LY75 (Uncharacterized protein), Gallus gallus [A0A3Q2U460]

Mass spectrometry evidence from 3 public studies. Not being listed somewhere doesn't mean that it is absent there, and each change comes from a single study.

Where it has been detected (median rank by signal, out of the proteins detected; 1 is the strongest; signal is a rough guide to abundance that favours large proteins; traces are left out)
- bursa of Fabricius (Gallus gallus with Reticuloendotheliosis virus) [#560 of 5600 (1 study)]

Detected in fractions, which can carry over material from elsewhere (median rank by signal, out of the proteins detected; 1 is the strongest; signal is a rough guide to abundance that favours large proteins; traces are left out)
- pectoralis major muscle, sarcoplasmic reticulum [#470 of 1700 (1 study)]

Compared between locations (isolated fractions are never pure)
- migrasomes (collagen) vs cell body — Gallus gallus embryo cells — 2.6-fold higher (n=3)
- migrasomes (trypsin) vs cell body — Gallus gallus embryo cells — 2.1-fold higher (n=2)